**Oryza sativa LOC_Os03g44560 – Expressed protein**

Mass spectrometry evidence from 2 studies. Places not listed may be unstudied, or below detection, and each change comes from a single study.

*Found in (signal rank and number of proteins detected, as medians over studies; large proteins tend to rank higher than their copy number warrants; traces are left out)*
• shoot (Oryza sativa with Rhizoctonia solani)	rank 2100 of 4300 (1 study)
• shoot	rank 2200 of 4300 (1 study)

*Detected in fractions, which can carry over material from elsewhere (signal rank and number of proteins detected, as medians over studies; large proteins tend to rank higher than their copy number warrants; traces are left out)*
• shoot, extracellular vesicles	rank 400 of 3900 (1 study)
• shoot, extracellular vesicles (Oryza sativa with Rhizoctonia solani)	rank 600 of 3300 (1 study)
• leaf sheath, plasma membrane	rank 470 of 1900 (1 study)
• etiolated seedling, plasma membrane	rank 430 of 1500 (1 study)